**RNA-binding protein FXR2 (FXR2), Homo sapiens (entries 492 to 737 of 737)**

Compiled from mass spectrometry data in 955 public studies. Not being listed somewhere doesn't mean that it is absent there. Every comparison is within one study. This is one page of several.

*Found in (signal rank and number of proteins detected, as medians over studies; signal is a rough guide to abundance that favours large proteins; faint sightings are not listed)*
- adrenal gland: rank 3400 of 6900 (2 studies, 2700 to 4200)
- placenta barrier model: rank 3500 of 7000 (1 study)
- monocyte-derived macrophages: rank 3200 of 5800 (4 studies, 1300 to 4100)
- IGROV1 cells: rank 3000 of 5200 (1 study)
- dermal lymphatic endothelial cells: rank 2800 of 4600 (1 study)
- BT40 cells: rank 2800 of 4600 (1 study)
- LP-1 cells: rank 3700 of 8100 (1 study)
- skin organoid epidermis: rank 3500 of 7100 (1 study)
- T2 cells: rank 2900 of 4700 (1 study)
- ML-2 cells: rank 3200 of 5800 (1 study)
- VL-17A cells: rank 3300 of 6100 (1 study)
- Huh7 cells (Homo sapiens with SARS coronavirus): rank 3400 of 6500 (1 study)
- monocyte-derived mature dendritic cells (Homo sapiens with Human alphaherpesvirus 2): rank 2600 of 3900 (1 study)
- AML cells: rank 3200 of 5800 (4 studies, 2000 to 3700)
- U-937 cells: rank 3300 of 6100 (4 studies, 2700 to 3800)
- HEL92.1.7 cells: rank 3200 of 5800 (1 study)
- MNT-1 cells: rank 3200 of 5800 (2 studies, 2500 to 4000)
- UT-7 cells: rank 3200 of 5900 (1 study)
- microglia: rank 3600 of 7200 (1 study)
- RH36 cells: rank 2800 of 4300 (1 study)
- SK-BR-3 cells: rank 3200 of 5700 (2 studies, 3000 to 3400)
- HPAC cells: rank 3400 of 6100 (1 study)
- EGI-1 cells: rank 3300 of 5800 (1 study)
- lung microvascular endothelial cells: rank 2900 of 4600 (1 study)
- coronary artery smooth muscle cells: rank 2700 of 3800 (1 study)
- acute myeloid leukemia cells: rank 2800 of 4300 (1 study)
- Calu-3 cells (Homo sapiens with Severe acute respiratory syndrome coronavirus 2): rank 3800 of 7400 (3 studies, 3500 to 4600)
- naive pluripotent stem cells: rank 2900 of 4300 (1 study)
- PL-21 cells: rank 3300 of 5700 (1 study)
- memory T cells: rank 3300 of 5500 (1 study)
- hESC-derived organoids: rank 3700 of 7200 (1 study)
- iPSC-derived macrophages: rank 3800 of 7200 (2 studies, 2800 to 4700)
- patient-derived glioblastoma cells: rank 2800 of 4100 (1 study)
- HFFF-TERT fibroblasts (Homo sapiens with human cytomegalovirus): rank 3400 of 5800 (1 study)
- CaOV3 cells: rank 3200 of 5000 (1 study)
- EOL-1 cells: rank 3400 of 5900 (1 study)
- tumor: rank 3500 of 6200 (1 study)
- NB4 cells: rank 3400 of 6000 (1 study)
- peripheral blood leukemia cells: rank 3400 of 5600 (3 studies, 3100 to 3700)
- blood platelets: rank 2900 of 4100 (1 study)
- temporal cortex: rank 3300 of 5300 (1 study)
- pancreatic tumor: rank 4100 of 8200 (2 studies, 3500 to 4700)
- SIG-M5 cells: rank 3400 of 5800 (1 study)
- MDA-MB-231-LM2 cells: rank 3400 of 5600 (1 study)
- OPM-2 cells: rank 4100 of 8100 (1 study)
- high-grade glioma: rank 3100 of 4600 (1 study)
- intestinal epithelial cell monolayers: rank 3300 of 5500 (1 study)
- LS1034 cells: rank 4000 of 7900 (1 study)
- U1 cells (Homo sapiens with Human immunodeficiency virus 1): rank 3600 of 6400 (1 study)
- SW1463 cells: rank 4200 of 8600 (1 study)
- KG-1 cells: rank 3500 of 6000 (1 study)
- SD-1 cells: rank 3500 of 5700 (1 study)
- peripheral blood AML blasts: rank 3400 of 5500 (1 study)
- synovial fibroblasts: rank 3500 of 6000 (1 study)
- patient-derived tumoroids: rank 3700 of 6600 (1 study)
- Mono-Mac-6 cells: rank 3600 of 6000 (1 study)
- mesangial cells: rank 3800 of 6800 (1 study)
- peripheral blood mononuclear cells: rank 3600 of 5900 (3 studies, 3000 to 3900)
- OCI-AML5 cells: rank 3500 of 5900 (1 study)
- skin: rank 3200 of 4700 (1 study)
- aortic smooth muscle cells: rank 3400 of 5300 (1 study)
- ES-2 cells: rank 3200 of 4800 (1 study)
- MOLT-4 cells: rank 3300 of 5000 (1 study)
- SCaBER cells: rank 3400 of 5400 (1 study)
- melanoma: rank 4000 of 7300 (3 studies, 1400 to 4500)
- brain: rank 3400 of 5100 (3 studies, 2300 to 3600)
- PEO1 cells: rank 3800 of 6300 (1 study)
- colorectal cancer organoids: rank 3800 of 6300 (2 studies, 3500 to 4100)
- hepatocytes: rank 3400 of 5200 (1 study)
- liver spheroids: rank 3700 of 5900 (1 study)
- BE(2)-C cells: rank 4200 of 7400 (1 study)
- MM6 cells: rank 3800 of 5900 (1 study)
- synovial membrane: rank 4100 of 7000 (1 study)
- Calu-3 cells: rank 4200 of 7400 (2 studies, 3700 to 4700)
- H441 cells: rank 4300 of 7700 (2 studies, 4300 to 4400)
- naive T cells: rank 3600 of 5400 (1 study)
- stem cell-derived cerebral organoids: rank 3700 of 5600 (1 study)
- HMy2.C1R cells: rank 4300 of 7700 (1 study)
- articular chondrocytes: rank 4200 of 7200 (1 study)
- differentiated neural progenitor cells: rank 3800 of 5900 (1 study)
- Kasumi-1 cells: rank 3800 of 5900 (1 study)
- esophagus: rank 3900 of 5900 (2 studies, 3700 to 4100)
- pleura: rank 3800 of 5500 (1 study)
- CD34+ hematopoietic stem/progenitor cells: rank 4200 of 7000 (1 study)
- ovarian tumor: rank 4400 of 7300 (3 studies, 3300 to 4700)
- exocrine pancreas: rank 4200 of 6700 (1 study)
- thoracic aorta: rank 4200 of 6800 (1 study)
- GP2d cells: rank 4100 of 6200 (1 study)
- SKOV3-IP1 cells: rank 4300 of 6300 (1 study)
- transplanted colon organoids: rank 4500 of 6700 (1 study)

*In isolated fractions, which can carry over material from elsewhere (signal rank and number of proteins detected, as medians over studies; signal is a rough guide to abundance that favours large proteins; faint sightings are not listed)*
- engineered vascular tissue, ECM-enriched extract (guanidine): rank 560 of 7800 (1 study)
- fibroblasts, organelles (Homo sapiens with Murine respirovirus): rank 580 of 6700 (1 study)
- HEK293 cells, nucleoplasm: rank 460 of 4000 (1 study)
- HEK293F cells, sucrose cushion pellet: rank 370 of 2000 (1 study)
- fibroblasts, organelles: rank 680 of 6700 (1 study)
- HEK293 cells, exported nanoparticle-condensate complexes: rank 430 of 2500 (1 study)
- HEK293 cells, Sarkosyl-soluble fraction: rank 520 of 3300 (1 study)
- NCCIT cells, membranes: rank 530 of 3400 (1 study)
- HEK293T cells, microsomes: rank 790 of 6400 (1 study)
- H1299 cells, nuclear inclusions: rank 740 of 3300 (1 study)
- Huh7 cells, cytoplasm: rank 1100 of 5700 (1 study)
- vascular smooth muscle cells, extracellular vesicles: rank 940 of 3900 (1 study)
- MDA-MB-231 cells, nucleus: rank 1100 of 4600 (1 study)
- iPSC-derived cardiac fibroblast matrix, decellularized extracellular matrix: rank 1200 of 5700 (1 study)
- fibroblasts, nucleus: rank 1400 of 6600 (1 study)
- angular gyrus, sarkosyl-insoluble fraction: rank 1500 of 7500 (1 study)
- engineered vascular tissue, soluble extract: rank 1500 of 8100 (1 study)
- retinal pigment epithelium, mitochondria-enriched fraction: rank 1100 of 4100 (1 study)
- fibroblasts, nucleus (Homo sapiens with Murine respirovirus): rank 1400 of 6600 (1 study)
- HCT116 cells, nucleus: rank 1200 of 4700 (1 study)
- hippocampus, RIPA buffer extract: rank 1200 of 4200 (1 study)
- Huh7 cells, nucleus: rank 1200 of 4200 (1 study)
- rhabdomyosarcoma cells, membranes: rank 1300 of 4500 (1 study)
- NGP cells, plasma membrane: rank 1400 of 5500 (1 study)
- HEK293 cells, mitochondria: rank 1800 of 7000 (2 studies, 1600 to 2100)

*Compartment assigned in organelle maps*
- high-density nucleosol, including ribosome: HCC827 cells, MCF7 cells, NCI-H322 cells, U251 cells
- nucleus (UniProt gives cytoplasm and cytoplasmic ribonucleoprotein granule): U2OS cells, NCI-H1975 cells, NCI-H2009 cells

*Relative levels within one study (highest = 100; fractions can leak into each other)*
- BT-549 cells 100, HCC1954 cells 76, LCC2 cells 74, HCC1187 cells 68, down to HCC70 cells 54
- BT-20 cells 100, SUM149PT cells 92, MDA-MB-157 cells 85, HCC1419 cells 85, down to HCC38 cells 55
- hepatic stellate cells 100, liver sinusoidal endothelial cells 64, hepatocytes 20, Kupffer cells 6
- foreskin fibroblasts 100, embryoid bodies 71, induced pluripotent stem cells 48
- RKO cells 100, HT-29 cells 34, induced pluripotent stem cells 34
- A-498 cells 100, ACHN cells 95, ECRF24 cells 91, Caki-2 cells 78, down to Caki-1 cells 42
- SET-2 cells 100, THP-1 cells 89, ML-2 cells 89, RS4;11 cells 88, down to PLB-985 cells 19
- COR-L24 cells 100, TT cells 90, SU.86.86 cells 74, KYSE-270 cells 38
- iPSC-derived endothelial cells 100, HUVEC 63, induced pluripotent stem cells 42
- HEK293T cells 100, HCT116 cells 85, RPE1 cells 85, U2OS cells 45
- PH5CH hepatocytes 100, HLF cells 77, Huh7 cells 73, HLE cells 69, down to HepG2 cells 30
- NCI-H2030 cells 100, BLM cells 67, NCI-H1975 cells 66, SK-MEL-147 cells 50, down to A431 cells 18
- MIA PaCa-2 cells 100, PANC-1 cells 88, Panc 10.05 cells 60, SW1990 cells 53, down to HPAC cells 36
- PH5CH cells 100, PH5CH-LTm cells 95, PH5CM-LTb1 cells 93, HLF cells 77, down to HepG2 cells 31
- fractions of HEK293T cells: microsomes 100, whole 94, REEP5-positive ER membrane vesicles 38

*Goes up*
- human 22Rv1 prostate cancer cells vs human RWPE-1 benign prostate epithelial cells; 22Rv1 prostate cancer cells vs benign RWPE-1 cells, both in MEM: 1.7x (n=3)
- human A1847 ovarian cancer cells; dBET6-resistant vs parental: 2.1x (n=4)
- human A1847 ovarian cancer cells; thalidomide-degrader-resistant vs parental: 1.8x (n=4)
- human BT-549 breast cancer cells vs human MCF-10A breast epithelial cells; BT-549 triple-negative breast cancer cells vs non-tumorigenic MCF-10A cells: 2.4x (n=9)
- 10-week cortical organoids differentiated from human induced pluripotent stem cells vs human induced pluripotent stem cells (UCLiOO017-A-1 line); cortical organoids (IDMA medium) vs undifferentiated iPSCs: 2.5x (n=3)
- 10-week cortical organoids differentiated from human induced pluripotent stem cells vs human induced pluripotent stem cells (UCLiOO017-A-1 line); cortical organoids (BrainPhys medium) vs undifferentiated iPSCs: 3.1x (n=3)
- human cultured cells; cysteine vs untreated: 1.7x (n=3)
- embryoid bodies differentiated from human hi12 iPSCs vs human hi12 induced pluripotent stem cells; embryoid bodies vs iPSCs: 1.5x (n=3)
- human EW-3 Ewing sarcoma cells with doxycycline-inducible EWSR1-ERG shRNA; doxycycline-induced EWSR1-ERG knockdown vs untreated: 1.5x (n=3)
- human HCT116 colorectal cancer cells; CSC-enriched spheroids in serum-free 3D culture vs adherent parental cells in serum-containing medium: 1.8x (n=3)
- mitochondria isolated from human HEK293 cells; GTPBP8 knockout vs wild type: 1.6x (n=3)
- human HEK293 wild-type cells; hypoxia (1% O2, 1 week) vs normoxia (21% O2): 1.7x (n=3)
- human induced pluripotent stem cells undergoing hepatogenic differentiation; day 20 of HC3X differentiation vs day 0 undifferentiated: 1.9x (n=4)
- human HFF-1 foreskin fibroblasts; HCMV infection (72 h) vs mock, in ZAP knockout cells: 1.6x (n=4)
- human HT-1080 fibrosarcoma cells; miR-940 overexpression vs control pre-miR transfection: 1.6x (n=4)
- human HT-29 colorectal adenocarcinoma cells; 25 µM mitragynine (24 h) vs DMSO vehicle: 2.5x (n=5)
- human HT-29 colorectal adenocarcinoma cells; 50 µM mitragynine (24 h) vs DMSO vehicle: 3.4x (n=5)
- induced hepatocytes differentiated from human iPSCs in culture vs human induced pluripotent stem cells; induced hepatocytes vs iPSCs, both control: 2.5x (n=5)
- human hiPSC-derived Ngn2-induced neurons vs human hiPSCs; Ngn2-induced neurons (18 days) vs hiPSCs: 3.1x (n=2)
- H9 human embryonic stem cells differentiating into induced neurons by NGN2 induction; day 1 vs day 0 of neuronal differentiation: 1.3x (n=2)
- H9 human embryonic stem cells differentiating into induced neurons by NGN2 induction; day 2 vs day 0 of neuronal differentiation: 1.5x (n=2)
- H9 human embryonic stem cells differentiating into induced neurons by NGN2 induction; day 4 vs day 0 of neuronal differentiation: 1.6x (n=2)
- H9 human embryonic stem cells differentiating into induced neurons by NGN2 induction; day 6 vs day 0 of neuronal differentiation: 1.5x (n=2); this study has 3 more such comparisons
- human iPSC-derived cells carrying doxycycline-inducible NGN2, cultured feeder-free; day 7 of neuronal induction vs undifferentiated iPSCs: 3x (n=3)
- human iPSC-derived cells carrying doxycycline-inducible NGN2, cultured feeder-free; day 14 of neuronal induction vs undifferentiated iPSCs: 2.8x (n=3)
- human iPSC-derived endothelial cells vs human induced pluripotent stem cells; iPSC-derived endothelial cells (day 21) vs undifferentiated iPSCs: 2.4x (n=3)
- human induced pluripotent stem cells differentiated into keratinocytes in culture; day 17 of differentiation vs day 0: 1.5x (n=5)
- human KOLF2.1J iPSCs differentiated into neurons in culture; day 3 of neuronal differentiation vs undifferentiated iPSCs: 2x (n=5)
- human KOLF2.1J iPSCs differentiated into neurons in culture; day 7 of neuronal differentiation vs undifferentiated iPSCs: 2.7x (n=5)
- human KOLF2.1J iPSCs differentiated into neurons in culture; day 10 of neuronal differentiation vs undifferentiated iPSCs: 2.8x (n=5)
- human KOLF2.1J iPSCs differentiated into neurons in culture; day 14 of neuronal differentiation vs undifferentiated iPSCs: 2.6x (n=5); this study has 2 more such comparisons
- human NGN3-inducible iPSC-derived neurons (NGN3m line) differentiated in culture; day 3 vs day 0 of doxycycline-induced NGN3 differentiation: 1.7x (n=3)
- human NGN3-inducible iPSC-derived neurons (NGN3m line) differentiated in culture; day 5 vs day 0 of doxycycline-induced NGN3 differentiation: 2.1x (n=3)
- human Ff-I01 iPSCs differentiated into hepatocyte-like cells in 2D culture; day 4 of differentiation vs day 0 iPSCs: 1.7x (n=2)
- human Ff-I01 iPSCs differentiated into hepatocyte-like cells in 2D culture; day 7 of differentiation vs day 0 iPSCs: 1.8x (n=3)
- human Ff-I01 iPSCs differentiated into hepatocyte-like cells in 2D culture; day 9 of differentiation vs day 0 iPSCs: 2x (n=3)
- human Ff-I01 iPSCs differentiated into hepatocyte-like cells in 2D culture; day 11 of differentiation vs day 0 iPSCs: 1.7x (n=3)
- human Ff-I01 iPSCs differentiated into hepatocyte-like cells in 2D culture; day 13 of differentiation vs day 0 iPSCs: 1.4x (n=3)
- human K029A melanoma cells; chronic BRAF-inhibitor resistant vs parental, both DMSO-treated: 2.5x (n=3)
- immortalized human KM155C25 skeletal muscle satellite cells; differentiation day 4 (96 h) vs proliferating myoblasts (day -1): 1.4x (n=3)
- human LNCaP prostate cancer cells vs human RWPE-1 benign prostate epithelial cells; LNCaP prostate cancer cells vs benign RWPE-1 cells, both in MEM: 2x (n=3)
- human LUHMES cells differentiated towards neurons in culture; day 15 of differentiation vs day 0, wild type: 2.3x (n=3)
- human MCF10A cells; TGF-β1 (10 days) vs untreated: 1.4x (n=2)
- human MDA-MB-231 breast cancer cells vs human MCF-10A breast epithelial cells; MDA-MB-231 triple-negative breast cancer cells vs non-tumorigenic MCF-10A cells: 2x (n=9)
- human MO3.13 oligodendroglial cell line; PMA vs untreated: 1.6x (n=3)
- in vitro polarized macrophages derived from blood monocytes of healthy donors; M1 polarization (LPS + IFN-gamma) vs M2 polarization (IL-4 + IL-13): 2x (n=3)
- human neuroblastoma cells; CREB knockdown vs control: 3.2x (n=3)
- in vitro stimulated primary human T cells; chronic vs acute stimulation at day 6: 1.8x (n=3)
- human naive pluripotent stem cells differentiated in 2D culture toward trophectoderm; 2% DMSO vs N2B27 medium without DMSO: 1.6x
- human U-2 OS osteosarcoma cells; 32 °C vs 37 °C in CPSF6 knockdown cells: 1.5x (n=4)

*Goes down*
- mitochondria isolated from cultured human cells; STOML2 knockout vs wild type: 1.5x (n=3)
- normal human dermal fibroblasts cultured in vitro; conversion into adipocyte-like cells vs non-converted fibroblasts: 4.1x (n=6)
- human neocortex-derived neuroepithelial stem cell cultures; 30 days of differentiation vs undifferentiated stem cells: 1.5x (n=3)
- human neocortex-derived neuroepithelial stem cell cultures; 60 days of differentiation vs undifferentiated stem cells: 1.5x (n=3)
- human neocortex-derived neuroepithelial stem cell cultures; 90 days of differentiation vs undifferentiated stem cells: 1.9x (n=3)
- human neocortex-derived neuroepithelial stem cell cultures; 120 days of differentiation vs undifferentiated stem cells: 1.8x (n=2)
- nuclear fraction of primary human foreskin fibroblasts; HSV-1 RF (3 h) vs mock: 2.2x (n=3)
- human HEK293T cells; cysteine-free medium vs complete medium (24 h): 2.1x (n=4)
- human jejunal enteroids derived from adult stem cells; apical-out suspension culture vs Matrigel culture, both in differentiation medium for 6 days: 1.8x (n=4)
- lysosomes isolated by Lyso-IP from human K562 CRISPRi cells (total lysosomal extract); ATP6V1E1 knockdown vs non-targeting control: 1.4x (n=3)
- human LNCaP prostate cancer cells grown as 3D organoids in matrix; bicalutamide-resistant vs parental: 1.7x (n=4)
- human MCF7 breast cancer cells; long-term estrogen-deprived (LTED) cells in their own estrogen-free medium vs parental cells in normal medium: 1.5x (n=3)
- human MCF7 breast cancer cells; long-term estrogen deprivation vs parental regular medium: 1.5x (n=3)
- extracellular vesicles secreted by human MOLM-14 acute myeloid leukemia cells; 100 nM crenolanib vs DMSO control: 1.7x (n=3)
- extracellular vesicles secreted by human MOLM-14 acute myeloid leukemia cells; 10 nM crenolanib plus 50 nM HPI-1 vs DMSO control: 1.8x (n=3)
- formalin-fixed paraffin-embedded testis biopsies from men with azoospermia; Sertoli cell only syndrome vs obstructive azoospermia with normal spermatogenesis: 1.8x (n=9)

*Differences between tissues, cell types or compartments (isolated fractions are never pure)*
- microdissected layers of human developing neocortex; cortical plate vs ventricular zone: 3.1x higher (n=4, technical repeats)
- Homo sapiens cultured cells; nucleus vs cytoplasm in mock-infected cells: 6.4x higher (n=4)
- Homo sapiens; cultured fibroblasts vs cultured keratinocytes: 2.3x higher (n=5)
- Homo sapiens; fibroblasts vs iPSCs: 2.1x higher (n=3)
- Homo sapiens; foreskin fibroblasts vs H9 embryonic stem cells: 1.4x higher (n=3)
- Homo sapiens; foreskin fibroblasts vs HS980 embryonic stem cells: 1.4x higher (n=3)
- Homo sapiens foreskin fibroblasts; nuclear vs cytoplasmic fraction, mock-infected: 2.1x higher (n=3)
- Homo sapiens; hepatic stellate cells vs hepatocytes: 5.1x higher (n=3)
- Homo sapiens; HepG2 cells vs PH5CH hepatocytes: 3.3x lower (n=3)
- Homo sapiens; hiPS cells vs HEK293 cells, both carrying inducible KRAB-dCas9: 2.7x lower (n=3)
- Homo sapiens; KURAMOCHI vs OVSAHO cells: 1.8x higher (n=6)
- Homo sapiens; KURAMOCHI vs NIHOVCAR3 cells: 2.7x higher (n=6)
- Homo sapiens; MCF-7 vs HEK293 cells: 4x lower (n=3)
- extracellular vesicles from human MDA-MB-231 breast cancer cells; MoVes vs small EVs: 2.1x lower (n=3)
- Homo sapiens; hSYN1::dTomato+ neurons vs SOX2::EGFP+ progenitors at day 40: 1.8x higher (n=3)
- Homo sapiens; hSYN1::dTomato+ neurons vs SOX2::EGFP+ progenitors at day 60: 1.5x higher (n=3)
- Homo sapiens; hSYN1::dTomato+ neurons vs SOX2::EGFP+ progenitors at day 90: 1.4x higher (n=3)
- Homo sapiens; hSYN1::dTomato+ neurons vs SOX2::EGFP+ progenitors at day 120: 1.3x higher (n=3)
- Homo sapiens; islets vs exocrine tissue, non-pregnant: 1.5x higher (n=6)
- Homo sapiens; PC3 vs 22RV1 cells, both vehicle controls in full medium: 3.7x lower (n=2)
- Homo sapiens; RKO cells vs iPSCs: 2.9x higher (n=3)

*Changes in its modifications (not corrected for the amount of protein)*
- S410 phosphorylation (P51116): human SU-DHL-4 cells; additional 10% serum (10 min) vs untreated: 5x higher (n=4)
- S410 and/or T411 phosphorylation (P51116): human OVCAR5 ovarian cancer cells; cisplatin for 24 h vs untreated, V5-CT45 cells: 2.9x higher (n=4)
- S447 and/or S450 and/or T451 phosphorylation (P51116): human PANC-1 pancreatic carcinoma cells; vvDD-IL2 vaccinia virus infection vs mock: 1.6x higher (n=4)
- S453 phosphorylation (P51116): human 59M ovarian cancer cells; CT45 siRNA vs control siRNA, untreated: 1.6x lower (n=4)
- S453 phosphorylation (P51116): human cardiac myocytes (HCM) in culture; 10% serum (10 min) vs untreated: 6.7x higher (n=4)
- S453 phosphorylation (P51116): differentiated human SGBS adipocytes at day 12; 2 µM rosiglitazone vs solvent control: 2.1x higher (n=4)
- S480 phosphorylation (P51116): human PANC-1 pancreatic carcinoma cells; vvDD-IL2 vaccinia virus infection vs mock: 1.5x higher (n=4)
- S504 phosphorylation (P51116): human DLD-1 cells; 10% serum (10 min) vs untreated: 3.2x higher (n=4)
- S504 phosphorylation (P51116): human HCT116 cells; Salmonella infection (30 min) vs uninfected: 1.7x higher (n=3)
- S504 phosphorylation (P51116): human HCT116 cells; Salmonella infection for 2 h vs 30 min: 1.8x lower (n=3)
- S504 phosphorylation (P51116): human ML-1 cells; 10% serum (10 min) vs untreated: 15x higher (n=4)
- S506 phosphorylation (P51116): human HaCaT cells; 10% serum (10 min) vs untreated: 4x higher (n=4)
- S506 phosphorylation (P51116): human ML-1 cells; 10% serum (10 min) vs untreated: 8.2x higher (n=4)
- S533 phosphorylation (P51116): human U251 glioblastoma cells; 10 µM L41 (72 h) vs untreated: 2.3x lower (n=4)
- S542 phosphorylation (P51116): human A549 cells; HBSS starvation (1 h) vs fed DMEM: 3x lower (n=6)
- S566 phosphorylation (P51116): differentiated human SGBS adipocytes at day 12; 2 µM rosiglitazone vs solvent control: 3.3x higher (n=4)
- S566 phosphorylation (P51116): human SW-480 colorectal adenocarcinoma cells; LB-100 (4 µM, 12 h) vs untreated: 2x higher (n=4)
- S601 phosphorylation (P51116): left ventricle myocardium of adult humans; advanced heart failure vs non-failing control: 4.4x lower (n=8)
- S601 phosphorylation (P51116): human OVCAR5 ovarian cancer cells; cisplatin for 24 h vs untreated, V5 control cells: 2.2x higher (n=4)
- S601 phosphorylation (P51116): human OVCAR5 ovarian cancer cells; cisplatin for 24 h vs untreated, V5-CT45 cells: 3.2x higher (n=4)
- S601 phosphorylation (P51116): human SW837 colorectal cancer cells; MRTX1257 (72 h) vs DMSO: 1.5x higher (n=4)
- S603 phosphorylation (P51116): human OVCAR5 ovarian cancer cells; cisplatin for 24 h vs untreated, V5 control cells: 2.2x higher (n=4)
- S603 phosphorylation (P51116): human OVCAR5 ovarian cancer cells; cisplatin for 24 h vs untreated, V5-CT45 cells: 3.6x higher (n=4)
- S637 phosphorylation (P51116): human PANC-1 pancreatic carcinoma cells; vvDD-IL2 vaccinia virus infection vs mock: 2x higher (n=4)
- T455 phosphorylation (P51116): washed blood platelets from healthy adult volunteers; CRP-XL (10 µg/ml, 5 min) vs resting: 1.9x lower (n=5)
- Y614 phosphotyrosine (P51116): human TMD8 lymphoma cells expressing BTK; pirtobrutinib vs DMSO in wild-type BTK cells: 1.8x higher (n=2)
- Y614 phosphotyrosine (P51116): human TMD8 lymphoma cells expressing BTK; pirtobrutinib vs DMSO in BTK L528W cells: 1.4x higher (n=3)